NCU06541, Alpha-1,2 mannosyltransferase KTR1, Neurospora crassa

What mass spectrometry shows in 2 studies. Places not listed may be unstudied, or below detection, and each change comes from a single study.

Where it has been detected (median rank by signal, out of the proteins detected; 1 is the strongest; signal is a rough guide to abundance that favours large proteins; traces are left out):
  mycelium	#930 of 3600 (1 study)
  cultured cells	#1100 of 3600 (1 study)
  conidia	#1700 of 3600 (1 study)